== LOC100192699 (dolichyl-diphosphooligosaccharide--protein glycotransferase) in Zea mays ==

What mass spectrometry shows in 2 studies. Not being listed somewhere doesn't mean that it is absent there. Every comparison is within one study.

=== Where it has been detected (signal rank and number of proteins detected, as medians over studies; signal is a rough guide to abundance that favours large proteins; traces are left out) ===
  root: #2000 of 5200 (1 study)

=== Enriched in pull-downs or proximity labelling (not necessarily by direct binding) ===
  streptavidin pull-downs from shoot apices of maize plants treated with biotin vs streptavidin pull-downs from shoot apices of maize non-transgenic plants treated with biotin | FEA3-TurboID pull-down vs non-transgenic pull-down | 3.7× (n=3)
  streptavidin pull-downs from shoot apices of maize plants treated with biotin vs streptavidin pull-downs from shoot apices of maize non-transgenic plants treated with biotin | BAM1D-TurboID pull-down vs non-transgenic pull-down | 2× (n=3)